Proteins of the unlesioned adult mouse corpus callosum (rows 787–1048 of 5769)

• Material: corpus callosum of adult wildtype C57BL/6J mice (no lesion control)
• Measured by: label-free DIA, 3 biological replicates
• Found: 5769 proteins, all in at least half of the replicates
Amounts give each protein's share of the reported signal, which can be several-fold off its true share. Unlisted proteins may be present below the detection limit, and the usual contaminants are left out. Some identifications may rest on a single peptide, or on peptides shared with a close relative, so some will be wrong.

• Gucy1b1 Guanylate cyclase soluble subunit beta-1	0.013%
• Slc32a1 Vesicular inhibitory amino acid transporter	0.013%
• Prep Prolyl endopeptidase	0.013%
• Dnajc5 DnaJ homolog subfamily C member 5	0.013%
• Flot1 Flotillin-1	0.013%
• Coro1b Coronin-1B	0.013%
• Nipsnap1 Protein NipSnap homolog 1	0.013%
• Vps13c Intermembrane lipid transfer protein VPS13C	0.013%
• Ppib Peptidyl-prolyl cis-trans isomerase B	0.013%
• Negr1 Neuronal growth regulator 1	0.013%
• Ddx3x ATP-dependent RNA helicase DDX3X	0.013%
• Cops3 COP9 signalosome complex subunit 3	0.013%
• Lancl1 Glutathione S-transferase LANCL1	0.013%
• Psd3 PH and SEC7 domain-containing protein 3	0.013%
• Atic Bifunctional purine biosynthesis protein ATIC	0.013%
• Myh11 Myosin-11	0.013%
• Uqcrq Cytochrome b-c1 complex subunit 8	0.013%
• Anks1b Ankyrin repeat and sterile alpha motif domain-containing protein 1B	0.013%
• Ndufb5 NADH dehydrogenase [ubiquinone] 1 beta subcomplex subunit 5, mitochondrial	0.013%
• Rgs7 Regulator of G-protein signaling 7	0.013%
• Bphl Serine hydrolase BPHL	0.013%
• Kctd16 BTB/POZ domain-containing protein KCTD16	0.013%
• Kif21a Kinesin-like protein KIF21A	0.013%
• Cdipt CDP-diacylglycerol--inositol 3-phosphatidyltransferase	0.013%
• Coro2b Coronin-2B	0.013%
• Slc44a1 Choline transporter-like protein 1	0.013%
• Ngef Ephexin-1	0.013%
• Ptpn11 Tyrosine-protein phosphatase non-receptor type 11	0.013%
• Map4 Microtubule-associated protein 4	0.013%
• Hnrnpr Heterogeneous nuclear ribonucleoprotein R	0.013%
• Rabggta Geranylgeranyl transferase type-2 subunit alpha	0.012%
• Psma3 Proteasome subunit alpha type-3	0.012%
• Abhd12 Lysophosphatidylserine lipase ABHD12	0.012%
• Rogdi Protein rogdi homolog	0.012%
• Ubr4 E3 ubiquitin-protein ligase UBR4	0.012%
• Eif4a2 Eukaryotic initiation factor 4A-II	0.012%
• Mink1 Misshapen-like kinase 1	0.012%
• Psmb5 Proteasome subunit beta type-5	0.012%
• Huwe1 E3 ubiquitin-protein ligase HUWE1	0.012%
• Isoc2a Isochorismatase domain-containing protein 2A	0.012%
• Cops2 COP9 signalosome complex subunit 2	0.012%
• Rps18 Small ribosomal subunit protein uS13	0.012%
• Pex5l PEX5-related protein	0.012%
• Flot2 Flotillin-2	0.012%
• Echs1 Enoyl-CoA hydratase, mitochondrial	0.012%
• Dlg1 Disks large homolog 1	0.012%
• Ppp1cb Serine/threonine-protein phosphatase PP1-beta catalytic subunit	0.012%
• Bcas1 Breast carcinoma-amplified sequence 1 homolog	0.012%
• Crk Adapter molecule crk	0.012%
• Abracl Costars family protein ABRACL	0.012%
• Pvalb Parvalbumin alpha	0.012%
• Hsd17b10 3-hydroxyacyl-CoA dehydrogenase type-2	0.012%
• Tf Serotransferrin	0.012%
• Ykt6 Synaptobrevin homolog YKT6	0.012%
• Adss2 Adenylosuccinate synthetase isozyme 2	0.012%
• Ilf2 Interleukin enhancer-binding factor 2	0.012%
• Ndrg1 Protein NDRG1	0.012%
• Prpf8 Pre-mRNA-processing-splicing factor 8	0.012%
• Ddx1 ATP-dependent RNA helicase DDX1	0.012%
• Srm Spermidine synthase	0.012%
• Plxna1 Plexin-A1	0.012%
• Btbd17 BTB/POZ domain-containing protein 17	0.012%
• Pitpnm1 Membrane-associated phosphatidylinositol transfer protein 1	0.012%
• Ndrg4 Protein NDRG4	0.012%
• Cops4 COP9 signalosome complex subunit 4	0.012%
• Dst Dystonin	0.012%
• Map2k2 Dual specificity mitogen-activated protein kinase kinase 2	0.012%
• Cask Peripheral plasma membrane protein CASK	0.012%
• Slc17a6 Vesicular glutamate transporter 2	0.012%
• Psmc6 26S proteasome regulatory subunit 10B	0.012%
• Acot13 Acyl-coenzyme A thioesterase 13	0.012%
• Hnrnpl Heterogeneous nuclear ribonucleoprotein L	0.012%
• Dbi Acyl-CoA-binding protein	0.012%
• Slc7a14 Solute carrier family 7 member 14	0.012%
• Nisch Nischarin	0.012%
• Oat Ornithine aminotransferase, mitochondrial	0.012%
• Prkar2a cAMP-dependent protein kinase type II-alpha regulatory subunit	0.012%
• Psma6 Proteasome subunit alpha type-6	0.012%
• Arl6ip5 PRA1 family protein 3	0.012%
• Psmd3 26S proteasome non-ATPase regulatory subunit 3	0.012%
• Gprin1 G protein-regulated inducer of neurite outgrowth 1	0.012%
• Pkp4 Plakophilin-4	0.012%
• Get3 ATPase GET3	0.012%
• Bcat1 Branched-chain-amino-acid aminotransferase, cytosolic	0.012%
• Rabgap1 Rab GTPase-activating protein 1	0.012%
• Psmc2 26S proteasome regulatory subunit 7	0.011%
• Psmb2 Proteasome subunit beta type-2	0.011%
• Rps7 Small ribosomal subunit protein eS7	0.011%
• Tpm1 Tropomyosin alpha-1 chain	0.011%
• Kctd12 BTB/POZ domain-containing protein KCTD12	0.011%
• Rnpep Aminopeptidase B	0.011%
• Cyb5r3 NADH-cytochrome b5 reductase 3	0.011%
• Slc6a11 Sodium- and chloride-dependent GABA transporter 3	0.011%
• Afg3l2 Mitochondrial inner membrane m-AAA protease component AFG3L2	0.011%
• Ncl Nucleolin	0.011%
• Mtnd1 NADH-ubiquinone oxidoreductase chain 1	0.011%
• Psmc5 26S proteasome regulatory subunit 8	0.011%
• Iqsec1 IQ motif and SEC7 domain-containing protein 1	0.011%
• Arpc5 Actin-related protein 2/3 complex subunit 5	0.011%
• Ap1g1 AP-1 complex subunit gamma-1	0.011%
• Caskin1 Caskin-1	0.011%
• Ppp2r5e Serine/threonine-protein phosphatase 2A 56 kDa regulatory subunit epsilon isoform	0.011%
• Strn Striatin	0.011%
• Tollip Toll-interacting protein	0.011%
• Csrp1 Cysteine and glycine-rich protein 1	0.011%
• Rap1gap Rap1 GTPase-activating protein 1	0.011%
• Mapk3 Mitogen-activated protein kinase 3	0.011%
• Gria3 Glutamate receptor 3	0.011%
• Ppm1a Protein phosphatase 1A	0.011%
• Sult4a1 Sulfotransferase 4A1	0.011%
• Kif1a Kinesin-like protein KIF1A	0.011%
• Epdr1 Mammalian ependymin-related protein 1	0.011%
• Rapgef2 Rap guanine nucleotide exchange factor 2	0.011%
• Gsta4 Glutathione S-transferase A4	0.011%
• Cadm1 Cell adhesion molecule 1	0.011%
• Vcl Vinculin	0.011%
• Atp2b4 Plasma membrane calcium-transporting ATPase 4	0.011%
• Cnksr2 Connector enhancer of kinase suppressor of ras 2	0.011%
• Scai Protein SCAI	0.011%
• Dnm2 Dynamin-2	0.011%
• Hspa1a Heat shock 70 kDa protein 1A	0.011%
• Agap2 Arf-GAP with GTPase, ANK repeat and PH domain-containing protein 2	0.011%
• Naxd ATP-dependent (S)-NAD(P)H-hydrate dehydratase	0.011%
• Trappc12 Trafficking protein particle complex subunit 12	0.011%
• Ap3m2 AP-3 complex subunit mu-2	0.011%
• Hnrnpa1 Heterogeneous nuclear ribonucleoprotein A1	0.011%
• Pcdh1 Protocadherin 1	0.011%
• Vars1 Valine--tRNA ligase	0.011%
• Capn2 Calpain-2 catalytic subunit	0.011%
• Akap5 A-kinase anchor protein 5	0.011%
• Selenbp1 Methanethiol oxidase	0.011%
• Nf1 Neurofibromin	0.011%
• Cd81 CD81 antigen	0.011%
• Hnrnpm Heterogeneous nuclear ribonucleoprotein M	0.011%
• Rpl6 Large ribosomal subunit protein eL6	0.011%
• Vps29 Vacuolar protein sorting-associated protein 29	0.011%
• Trim46 Tripartite motif-containing protein 46	0.011%
• Por NADPH--cytochrome P450 reductase	0.011%
• Paics Bifunctional phosphoribosylaminoimidazole carboxylase/phosphoribosylaminoimidazole succinocarboxamide synthetase	0.011%
• Gpr158 Metabotropic glycine receptor	0.011%
• Dtna Dystrobrevin alpha	0.011%
• Arl8a ADP-ribosylation factor-like protein 8A	0.011%
• Erc2 ERC protein 2	0.011%
• Septin9 Septin-9	0.011%
• Hnrnpc Heterogeneous nuclear ribonucleoproteins C1/C2	0.011%
• Epn1 Epsin-1	0.011%
• Gna13 Guanine nucleotide-binding protein subunit alpha-13	0.011%
• Slc2a1 Solute carrier family 2, facilitated glucose transporter member 1	0.011%
• Copa Coatomer subunit alpha	0.011%
• Pcca Propionyl-CoA carboxylase alpha chain, mitochondrial	0.011%
• Shank3 SH3 and multiple ankyrin repeat domains protein 3	0.01%
• Cox5a Cytochrome c oxidase subunit 5A, mitochondrial	0.01%
• Snrpd3 Small nuclear ribonucleoprotein Sm D3	0.01%
• Dusp3 Dual specificity protein phosphatase 3	0.01%
• Ly6h Lymphocyte antigen 6H	0.01%
• Gps1 COP9 signalosome complex subunit 1	0.01%
• H1-4 Histone H1.4	0.01%
• Ddx5 Probable ATP-dependent RNA helicase DDX5	0.01%
• Srgap2 SLIT-ROBO Rho GTPase-activating protein 2	0.01%
• Sec31a Protein transport protein Sec31A	0.01%
• Tecr Very-long-chain enoyl-CoA reductase	0.01%
• Ppa2 Inorganic pyrophosphatase 2, mitochondrial	0.01%
• Adk Adenosine kinase	0.01%
• Adcy5 Adenylate cyclase type 5	0.01%
• Septin4 Septin-4	0.01%
• Mapk10 Mitogen-activated protein kinase 10	0.01%
• Git1 ARF GTPase-activating protein GIT1	0.01%
• Cds2 Phosphatidate cytidylyltransferase 2	0.01%
• Ddost Dolichyl-diphosphooligosaccharide--protein glycosyltransferase 48 kDa subunit	0.01%
• Nudt3 Diphosphoinositol polyphosphate phosphohydrolase 1	0.01%
• Dnpep Aspartyl aminopeptidase	0.01%
• Psma5 Proteasome subunit alpha type-5	0.01%
• Blmh Bleomycin hydrolase	0.01%
• Lxn Latexin	0.01%
• H3-5/H3-3a Histone H3.3C	0.01%
• Rps13 Small ribosomal subunit protein uS15	0.01%
• Acad9 Complex I assembly factor ACAD9, mitochondrial	0.01%
• Hpcal1 Hippocalcin-like protein 1	0.01%
• Cpe Carboxypeptidase E	0.01%
• Trim9 E3 ubiquitin-protein ligase TRIM9	0.01%
• Acsl1 Long-chain-fatty-acid--CoA ligase 1	0.01%
• Aifm1 Apoptosis-inducing factor 1, mitochondrial	0.01%
• Hacd3 Very-long-chain (3R)-3-hydroxyacyl-CoA dehydratase 3	0.01%
• Lasp1 LIM and SH3 domain protein 1	0.01%
• Dock3 Dedicator of cytokinesis protein 3	0.0099%
• Cul3 Cullin-3	0.0099%
• Psmd11 26S proteasome non-ATPase regulatory subunit 11	0.0099%
• Hepacam Hepatic and glial cell adhesion molecule	0.0099%
• Rabl6 Rab-like protein 6	0.0099%
• Serpinb1a Leukocyte elastase inhibitor A	0.0099%
• Maob Amine oxidase [flavin-containing] B	0.0099%
• Rpl23 Large ribosomal subunit protein uL14	0.0099%
• Mthfd1 C-1-tetrahydrofolate synthase, cytoplasmic	0.0099%
• Rab3gap2 Rab3 GTPase-activating protein non-catalytic subunit	0.0098%
• Sccpdh Saccharopine dehydrogenase-like oxidoreductase	0.0098%
• Prkar1a cAMP-dependent protein kinase type I-alpha regulatory subunit	0.0098%
• Dab2ip Disabled homolog 2-interacting protein	0.0098%
• Gdap1 Ganglioside-induced differentiation-associated protein 1	0.0098%
• Necab2 N-terminal EF-hand calcium-binding protein 2	0.0098%
• Kiaa0513 Uncharacterized protein KIAA0513	0.0097%
• Marcks Myristoylated alanine-rich C-kinase substrate	0.0097%
• Septin2 Septin-2	0.0097%
• Slc6a17 Sodium-dependent neutral amino acid transporter SLC6A17	0.0097%
• Psmc3 26S proteasome regulatory subunit 6A	0.0097%
• Cyp46a1 Cholesterol 24-hydroxylase	0.0097%
• Dnaja2 DnaJ homolog subfamily A member 2	0.0097%
• Rhob Rho-related GTP-binding protein RhoB	0.0097%
• Lingo1 Leucine-rich repeat and immunoglobulin-like domain-containing nogo receptor-interacting protein 1	0.0096%
• Eprs1 Bifunctional glutamate/proline--tRNA ligase	0.0096%
• Rrbp1 Ribosome-binding protein 1	0.0096%
• Mthfd1l Monofunctional C1-tetrahydrofolate synthase, mitochondrial	0.0096%
• Hsd17b4 Peroxisomal multifunctional enzyme type 2	0.0096%
• Rpl14 Large ribosomal subunit protein eL14	0.0096%
• Syncrip Heterogeneous nuclear ribonucleoprotein Q	0.0096%
• Tln1 Talin-1	0.0096%
• Rpl7a Large ribosomal subunit protein eL8	0.0096%
• Sfpq Splicing factor, proline- and glutamine-rich	0.0096%
• Adgrl1 Adhesion G protein-coupled receptor L1	0.0095%
• Srgap3 SLIT-ROBO Rho GTPase-activating protein 3	0.0095%
• Snrnp200 U5 small nuclear ribonucleoprotein 200 kDa helicase	0.0095%
• Nap1l4 Nucleosome assembly protein 1-like 4	0.0095%
• Grm3 Metabotropic glutamate receptor 3	0.0095%
• Crat Carnitine O-acetyltransferase	0.0095%
• Shank2 SH3 and multiple ankyrin repeat domains protein 2	0.0095%
• Mtch1 Mitochondrial carrier homolog 1	0.0095%
• Clic4 Chloride intracellular channel protein 4	0.0095%
• Pgp Glycerol-3-phosphate phosphatase	0.0095%
• Plxna2 Plexin-A2	0.0094%
• Cox7a2 Cytochrome c oxidase subunit 7A2, mitochondrial	0.0094%
• Hagh Hydroxyacylglutathione hydrolase, mitochondrial	0.0094%
• Arfgef2 Brefeldin A-inhibited guanine nucleotide-exchange protein 2	0.0094%
• Rgs6 Regulator of G-protein signaling 6	0.0093%
• Khsrp Far upstream element-binding protein 2	0.0093%
• Nt5c 5'(3')-deoxyribonucleotidase, cytosolic type	0.0093%
• H1-0 Histone H1.0	0.0093%
• Sdhc Succinate dehydrogenase cytochrome b560 subunit, mitochondrial	0.0093%
• Psmd1 26S proteasome non-ATPase regulatory subunit 1	0.0093%
• Cntn2 Contactin-2	0.0093%
• Ndufs5 NADH dehydrogenase [ubiquinone] iron-sulfur protein 5	0.0093%
• Synpr Synaptoporin	0.0092%
• Rps15a Small ribosomal subunit protein uS8	0.0092%
• Numbl Numb-like protein	0.0092%
• Fbxo2 F-box only protein 2	0.0092%
• Faah Fatty-acid amide hydrolase 1	0.0092%
• Hnrnpul2 Heterogeneous nuclear ribonucleoprotein U-like protein 2	0.0092%
• Rars1 Arginine--tRNA ligase, cytoplasmic	0.0092%
• Tardbp TAR DNA-binding protein 43	0.0091%
• Acaca Acetyl-CoA carboxylase 1	0.0091%
• Tars1 Threonine--tRNA ligase 1, cytoplasmic	0.0091%
• Pitpnm2 Membrane-associated phosphatidylinositol transfer protein 2	0.0091%
• Ttc7b Tetratricopeptide repeat protein 7B	0.0091%
• Sar1b Small COPII coat GTPase SAR1B	0.0091%
• Ppp2r5d Serine/threonine-protein phosphatase 2A 56 kDa regulatory subunit	0.0091%
• Farsb Phenylalanine--tRNA ligase beta subunit	0.0091%
• Pts 6-pyruvoyl tetrahydrobiopterin synthase	0.0091%
• Vps51 Vacuolar protein sorting-associated protein 51 homolog	0.0091%
• Prpsap2 Phosphoribosyl pyrophosphate synthase-associated protein 2	0.0091%
• Osbpl1a Oxysterol-binding protein-related protein 1	0.009%
• Etfdh Electron transfer flavoprotein-ubiquinone oxidoreductase, mitochondrial	0.009%
• Eef1b Elongation factor 1-beta	0.009%
• Tpt1 Translationally-controlled tumor protein	0.009%
• Ppp2r5c Serine/threonine-protein phosphatase 2A 56 kDa regulatory subunit gamma isoform	0.009%